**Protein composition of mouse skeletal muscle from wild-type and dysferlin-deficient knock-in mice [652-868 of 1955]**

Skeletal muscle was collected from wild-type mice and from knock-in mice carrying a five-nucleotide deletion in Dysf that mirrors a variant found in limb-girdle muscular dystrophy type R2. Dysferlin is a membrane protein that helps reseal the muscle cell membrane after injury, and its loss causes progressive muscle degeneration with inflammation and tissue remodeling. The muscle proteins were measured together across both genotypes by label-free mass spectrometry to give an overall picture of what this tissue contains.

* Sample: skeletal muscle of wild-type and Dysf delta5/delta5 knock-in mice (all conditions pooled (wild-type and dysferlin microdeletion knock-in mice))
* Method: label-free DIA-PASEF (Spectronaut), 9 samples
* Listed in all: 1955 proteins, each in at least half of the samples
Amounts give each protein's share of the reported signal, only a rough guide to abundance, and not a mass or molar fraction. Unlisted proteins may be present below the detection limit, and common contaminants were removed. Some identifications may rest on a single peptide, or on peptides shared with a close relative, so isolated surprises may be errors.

| rank | gene | name | share (ppm) |
| --- | --- | --- | --- |
| 652 | Surf4 | Surfeit locus protein 4 | 63 |
| 653 | Atp1b2 | Sodium/potassium-transporting ATPase subunit beta-2 | 63 |
| 654 | Rpl3 | Large ribosomal subunit protein uL3 | 63 |
| 655 | Psmd14 | 26S proteasome non-ATPase regulatory subunit 14 | 63 |
| 656 | Psma5 | Proteasome subunit alpha type-5 | 62 |
| 657 | Hexb | Beta-hexosaminidase subunit beta | 62 |
| 658 | Letm1 | Mitochondrial proton/calcium exchanger protein | 62 |
| 659 | Rpl21 | Large ribosomal subunit protein eL21 | 62 |
| 660 | Mtnd5 | NADH-ubiquinone oxidoreductase chain 5 | 62 |
| 661 | Tmem43 | Transmembrane protein 43 | 62 |
| 662 | Atp5mf | ATP synthase F(0) complex subunit f, mitochondrial | 62 |
| 663 | Apoe | Apolipoprotein E | 61 |
| 664 | Capns2 | Calpain small subunit 2 | 61 |
| 665 | L2hgdh | L-2-hydroxyglutarate dehydrogenase, mitochondrial | 61 |
| 666 | Prxl2a | Peroxiredoxin-like 2A | 61 |
| 667 | Cisd1 | CDGSH iron-sulfur domain-containing protein 1 | 61 |
| 668 | Nono | Non-POU domain-containing octamer-binding protein | 61 |
| 669 | Nampt | Nicotinamide phosphoribosyltransferase | 61 |
| 670 | Mug1 | Murinoglobulin-1 | 60 |
| 671 | Dnpep | Aspartyl aminopeptidase | 60 |
| 672 | Ces1c | Carboxylesterase 1C | 60 |
| 673 | Kng1 | Kininogen-1 | 60 |
| 674 | Nars1 | Asparagine--tRNA ligase, cytoplasmic | 60 |
| 675 | Atp5mk | ATP synthase F(0) complex subunit k, mitochondrial | 60 |
| 676 | Myh9 | Myosin-9 | 60 |
| 677 | Cmya5 | Cardiomyopathy-associated protein 5 | 60 |
| 678 | Nnt | NAD(P) transhydrogenase, mitochondrial | 60 |
| 679 | Cul5 | Cullin-5 | 60 |
| 680 | Dbi | Acyl-CoA-binding protein | 59 |
| 681 | Copa | Coatomer subunit alpha | 59 |
| 682 | Cltc | Clathrin heavy chain 1 | 59 |
| 683 | Pfn2 | Profilin-2 | 59 |
| 684 | Tmod4 | Tropomodulin-4 | 59 |
| 685 | Cct8 | T-complex protein 1 subunit theta | 59 |
| 686 | Rpl35a | Large ribosomal subunit protein eL33 | 59 |
| 687 | Mt-Cyb | Cytochrome b | 59 |
| 688 | Apmap | Adipocyte plasma membrane-associated protein | 58 |
| 689 | Qdpr | Dihydropteridine reductase | 58 |
| 690 | Cbr4 | 3-oxoacyl-[acyl-carrier-protein] reductase | 58 |
| 691 | Jak2 | Tyrosine-protein kinase JAK2 | 58 |
| 692 | Pdk4 | [Pyruvate dehydrogenase (acetyl-transferring)] kinase isozyme 4, mitochondrial | 58 |
| 693 | H2az1/H2az2 | Histone H2A.Z | 58 |
| 694 | Adh1 | Alcohol dehydrogenase 1 | 58 |
| 695 | Ddost | Dolichyl-diphosphooligosaccharide--protein glycosyltransferase 48 kDa subunit | 58 |
| 696 | Ahsa1 | Activator of 90 kDa heat shock protein ATPase homolog 1 | 58 |
| 697 | Dars1 | Aspartate--tRNA ligase, cytoplasmic | 58 |
| 698 | Pdia4 | Protein disulfide-isomerase A4 | 57 |
| 699 | Ncl | Nucleolin | 57 |
| 700 | Atic | Bifunctional purine biosynthesis protein ATIC | 57 |
| 701 | Sgcg | Gamma-sarcoglycan | 57 |
| 702 | Ywhah | 14-3-3 protein eta | 57 |
| 703 | Psmb4 | Proteasome subunit beta type-4 | 57 |
| 704 | Syncrip | Heterogeneous nuclear ribonucleoprotein Q | 57 |
| 705 | Nfia | Nuclear factor 1 A-type | 57 |
| 706 | Serpinb8 | Serpin B8 | 57 |
| 707 | Ndufv2 | NADH dehydrogenase [ubiquinone] flavoprotein 2, mitochondrial | 57 |
| 708 | Hnrnpl | Heterogeneous nuclear ribonucleoprotein L | 57 |
| 709 | Bckdha | 2-oxoisovalerate dehydrogenase subunit alpha, mitochondrial | 56 |
| 710 | Ndufa8 | NADH dehydrogenase [ubiquinone] 1 alpha subcomplex subunit 8 | 56 |
| 711 | P01648 | Ig kappa chain V-V region HP 91A3 | 56 |
| 712 | Pgm5 | Phosphoglucomutase-like protein 5 | 56 |
| 713 | Rpl5 | Large ribosomal subunit protein uL18 | 56 |
| 714 | Serbp1 | SERPINE1 mRNA-binding protein 1 | 56 |
| 715 | Mcpt4 | Mast cell protease 4 | 56 |
| 716 | Rpn2 | Dolichyl-diphosphooligosaccharide--protein glycosyltransferase subunit 2 | 56 |
| 717 | Hspb7 | Heat shock protein beta-7 | 56 |
| 718 | Tst | Thiosulfate sulfurtransferase | 56 |
| 719 | Dnaja2 | DnaJ homolog subfamily A member 2 | 56 |
| 720 | Eci1 | Enoyl-CoA delta isomerase 1, mitochondrial | 56 |
| 721 | Tmem14c | Transmembrane protein 14C | 56 |
| 722 | Fn1 | Fibronectin | 56 |
| 723 | Suox | Sulfite oxidase, mitochondrial | 56 |
| 724 | Tgfbi | Transforming growth factor-beta-induced protein ig-h3 | 56 |
| 725 | Lonp1 | Lon protease homolog, mitochondrial | 56 |
| 726 | Acad8 | Isobutyryl-CoA dehydrogenase, mitochondrial | 55 |
| 727 | Rtn3 | Reticulon-3 | 55 |
| 728 | Vps35 | Vacuolar protein sorting-associated protein 35 | 55 |
| 729 | Cyb5a | Cytochrome b5 | 55 |
| 730 | Phb1 | Prohibitin 1 | 55 |
| 731 | Pacsin3 | Protein kinase C and casein kinase II substrate protein 3 | 55 |
| 732 | Rpl34 | Large ribosomal subunit protein eL34 | 55 |
| 733 | Rras | Ras-related protein R-Ras | 55 |
| 734 | Psmd7 | 26S proteasome non-ATPase regulatory subunit 7 | 55 |
| 735 | Ttr | Transthyretin | 55 |
| 736 | Serpinb1a | Leukocyte elastase inhibitor A | 55 |
| 737 | Rab10 | Ras-related protein Rab-10 | 55 |
| 738 | Cpt1a | Carnitine O-palmitoyltransferase 1, liver isoform | 55 |
| 739 | Bcap29 | B-cell receptor-associated protein 29 | 54 |
| 740 | Aars1 | Alanine--tRNA ligase, cytoplasmic | 54 |
| 741 | Acot9 | Acyl-coenzyme A thioesterase 9, mitochondrial | 54 |
| 742 | Myo1c | Unconventional myosin-Ic | 54 |
| 743 | Bphl | Serine hydrolase BPHL | 54 |
| 744 | Tars3 | Threonine--tRNA ligase 2, cytoplasmic | 54 |
| 745 | Lamp2 | Lysosome-associated membrane glycoprotein 2 | 54 |
| 746 | Rab1a | Ras-related protein Rab-1A | 54 |
| 747 | Eif3c | Eukaryotic translation initiation factor 3 subunit C | 54 |
| 748 | Cndp2 | Cytosolic non-specific dipeptidase | 53 |
| 749 | Cct6a | T-complex protein 1 subunit zeta | 53 |
| 750 | Lrrc59 | Leucine-rich repeat-containing protein 59 | 53 |
| 751 | Fkbp3 | Peptidyl-prolyl cis-trans isomerase FKBP3 | 53 |
| 752 | Pcmt1 | Protein-L-isoaspartate(D-aspartate) O-methyltransferase | 53 |
| 753 | Plpbp | Pyridoxal phosphate homeostasis protein | 53 |
| 754 | Trap1 | Heat shock protein 75 kDa, mitochondrial | 53 |
| 755 | Glod4 | Glyoxalase domain-containing protein 4 | 53 |
| 756 | Myom3 | Myomesin-3 | 53 |
| 757 | Chchd3 | MICOS complex subunit Mic19 | 53 |
| 758 | Paics | Bifunctional phosphoribosylaminoimidazole carboxylase/phosphoribosylaminoimidazole succinocarboxamide synthetase | 53 |
| 759 | Kars1 | Lysine--tRNA ligase | 53 |
| 760 | Clu | Clusterin | 53 |
| 761 | Sf3b1 | Splicing factor 3B subunit 1 | 53 |
| 762 | Ndufc2 | NADH dehydrogenase [ubiquinone] 1 subunit C2 | 52 |
| 763 | Cbr2 | Carbonyl reductase [NADPH] 2 | 52 |
| 764 | Psmb2 | Proteasome subunit beta type-2 | 52 |
| 765 | Rplp0 | Large ribosomal subunit protein uL10 | 52 |
| 766 | Serpinc1 | Antithrombin-III | 52 |
| 767 | Gmpr | GMP reductase 1 | 52 |
| 768 | Ndufs8 | NADH dehydrogenase [ubiquinone] iron-sulfur protein 8, mitochondrial | 52 |
| 769 | Mccc2 | Methylcrotonoyl-CoA carboxylase beta chain, mitochondrial | 52 |
| 770 | Uba1 | Ubiquitin-like modifier-activating enzyme 1 | 52 |
| 771 | Kgd4 | Alpha-ketoglutarate dehydrogenase component 4 | 52 |
| 772 | Aldh1a7 | Aldehyde dehydrogenase, cytosolic 1 | 52 |
| 773 | Ppp2r2a | Serine/threonine-protein phosphatase 2A 55 kDa regulatory subunit B alpha isoform | 52 |
| 774 | Taldo1 | Transaldolase | 52 |
| 775 | Preb | Guanine nucleotide-exchange factor SEC12 | 52 |
| 776 | Actn4 | Alpha-actinin-4 | 51 |
| 777 | Cacng6 | Voltage-dependent calcium channel gamma-6 subunit | 51 |
| 778 | Serpina1e | Alpha-1-antitrypsin 1-5 | 51 |
| 779 | Asrgl1 | Isoaspartyl peptidase/L-asparaginase | 51 |
| 780 | Eif4g1 | Eukaryotic translation initiation factor 4 gamma 1 | 51 |
| 781 | Psma2 | Proteasome subunit alpha type-2 | 51 |
| 782 | Ywhaz | 14-3-3 protein zeta/delta | 51 |
| 783 | Eci2 | Enoyl-CoA delta isomerase 2 | 51 |
| 784 | Gpx3 | Glutathione peroxidase 3 | 51 |
| 785 | C3 | Complement C3 | 51 |
| 786 | Atad1 | Outer mitochondrial transmembrane helix translocase | 51 |
| 787 | Nucb1 | Nucleobindin-1 | 51 |
| 788 | Iscu | Iron-sulfur cluster assembly enzyme ISCU | 51 |
| 789 | Lrpprc | Leucine-rich PPR motif-containing protein, mitochondrial | 51 |
| 790 | Kpna3 | Importin subunit alpha-4 | 51 |
| 791 | Psmc2 | 26S proteasome regulatory subunit 7 | 51 |
| 792 | H2-D1 | H-2 class I histocompatibility antigen, D-B alpha chain | 51 |
| 793 | Prkar1a | cAMP-dependent protein kinase type I-alpha regulatory subunit | 51 |
| 794 | Fau | Ubiquitin-like FUBI-ribosomal protein eS30 fusion protein | 50 |
| 795 | Dpt | Dermatopontin | 50 |
| 796 | Cpa4 | Carboxypeptidase A4 | 50 |
| 797 | Acyp2 | Acylphosphatase-2 | 50 |
| 798 | Cyb5r1 | NADH-cytochrome b5 reductase 1 | 50 |
| 799 | Abhd16a | Phosphatidylserine lipase ABHD16A | 50 |
| 800 | Apeh | Acylamino-acid-releasing enzyme | 50 |
| 801 | Eif3j1/Eif3j2 | Eukaryotic translation initiation factor 3 subunit J-A | 50 |
| 802 | Hnrnpd | Heterogeneous nuclear ribonucleoprotein D0 | 50 |
| 803 | Txnl1 | Thioredoxin-like protein 1 | 50 |
| 804 | Idh1 | Isocitrate dehydrogenase [NADP] cytoplasmic | 50 |
| 805 | Endog | Endonuclease G, mitochondrial | 50 |
| 806 | Ddx3x | ATP-dependent RNA helicase DDX3X | 50 |
| 807 | Dysf | Dysferlin | 50 |
| 808 | Myh10 | Myosin-10 | 49 |
| 809 | Prdx4 | Peroxiredoxin-4 | 49 |
| 810 | Blvrb | Flavin reductase (NADPH) | 49 |
| 811 | Capg | Macrophage-capping protein | 49 |
| 812 | Psmd3 | 26S proteasome non-ATPase regulatory subunit 3 | 49 |
| 813 | Eif3d | Eukaryotic translation initiation factor 3 subunit D | 49 |
| 814 | Srsf7 | Serine/arginine-rich splicing factor 7 | 49 |
| 815 | Ndufs6 | NADH dehydrogenase [ubiquinone] iron-sulfur protein 6, mitochondrial | 49 |
| 816 | Plp2 | Proteolipid protein 2 | 49 |
| 817 | Cct7 | T-complex protein 1 subunit eta | 49 |
| 818 | Apool | MICOS complex subunit Mic27 | 49 |
| 819 | Cp | Ceruloplasmin | 49 |
| 820 | Gbe1 | 1,4-alpha-glucan-branching enzyme | 48 |
| 821 | Lmnb2 | Lamin-B2 | 48 |
| 822 | Cap2 | Adenylyl cyclase-associated protein 2 | 48 |
| 823 | Gpd1l | Glycerol-3-phosphate dehydrogenase 1-like protein | 48 |
| 824 | Fech | Ferrochelatase, mitochondrial | 48 |
| 825 | Abcf2 | ATP-binding cassette sub-family F member 2 | 48 |
| 826 | Mmut | Methylmalonyl-CoA mutase, mitochondrial | 48 |
| 827 | Slc12a2 | Solute carrier family 12 member 2 | 48 |
| 828 | Sdr39u1 | Epimerase family protein SDR39U1 | 48 |
| 829 | Aldh7a1 | Alpha-aminoadipic semialdehyde dehydrogenase | 47 |
| 830 | Hspa4 | Heat shock 70 kDa protein 4 | 47 |
| 831 | Camk2g | Calcium/calmodulin-dependent protein kinase type II subunit gamma | 47 |
| 832 | Ube2v1 | Ubiquitin-conjugating enzyme E2 variant 1 | 47 |
| 833 | Scp2 | Sterol carrier protein 2 | 47 |
| 834 | Ccdc88b | Coiled-coil domain-containing protein 88B | 47 |
| 835 | Sdhc | Succinate dehydrogenase cytochrome b560 subunit, mitochondrial | 47 |
| 836 | Art3 | Ecto-ADP-ribosyltransferase 3 | 47 |
| 837 | Syne1 | Nesprin-1 | 47 |
| 838 | Cmbl | Carboxymethylenebutenolidase homolog | 47 |
| 839 | Col15a1 | Collagen alpha-1(XV) chain | 47 |
| 840 | Esyt1 | Extended synaptotagmin-1 | 47 |
| 841 | Gpt2 | Alanine aminotransferase 2 | 47 |
| 842 | Atp5mj | ATP synthase F(0) complex subunit j, mitochondrial | 47 |
| 843 | Gpx4 | Phospholipid hydroperoxide glutathione peroxidase GPX4 | 47 |
| 844 | Mrc1 | Macrophage mannose receptor 1 | 47 |
| 845 | Hnrnpab | Heterogeneous nuclear ribonucleoprotein A/B | 46 |
| 846 | Cd9 | CD9 antigen | 46 |
| 847 | Auh | Methylglutaconyl-CoA hydratase, mitochondrial | 46 |
| 848 | P06330 | Ig heavy chain V region AC38 205.12 | 46 |
| 849 | Ces1f | Carboxylesterase 1F | 46 |
| 850 | Dnm1l | Dynamin-1-like protein | 46 |
| 851 | Fbp2 | Fructose-1,6-bisphosphatase isozyme 2 | 46 |
| 852 | Slc3a2 | Amino acid transporter heavy chain SLC3A2 | 46 |
| 853 | Adrm1 | Proteasomal ubiquitin receptor ADRM1 | 46 |
| 854 | Arg1 | Arginase-1 | 46 |
| 855 | Lcp1 | Plastin-2 | 46 |
| 856 | Gdi1 | Rab GDP dissociation inhibitor alpha | 46 |
| 857 | Rap2a | Ras-related protein Rap-2a | 46 |
| 858 | Ephx2 | Bifunctional epoxide hydrolase 2 | 45 |
| 859 | Uggt1 | UDP-glucose:glycoprotein glucosyltransferase 1 | 45 |
| 860 | Nans | N-acetylneuraminate-9-phosphate synthase | 45 |
| 861 | Ndufs5 | NADH dehydrogenase [ubiquinone] iron-sulfur protein 5 | 45 |
| 862 | Smtnl2 | Smoothelin-like protein 2 | 45 |
| 863 | Serpina3n | Serine protease inhibitor A3N | 45 |
| 864 | Psmd2 | 26S proteasome non-ATPase regulatory subunit 2 | 45 |
| 865 | Hsd17b4 | Peroxisomal multifunctional enzyme type 2 | 45 |
| 866 | Eif4a2 | Eukaryotic initiation factor 4A-II | 45 |
| 867 | Afg3l2 | Mitochondrial inner membrane m-AAA protease component AFG3L2 | 45 |
| 868 | Tcp1 | T-complex protein 1 subunit alpha | 45 |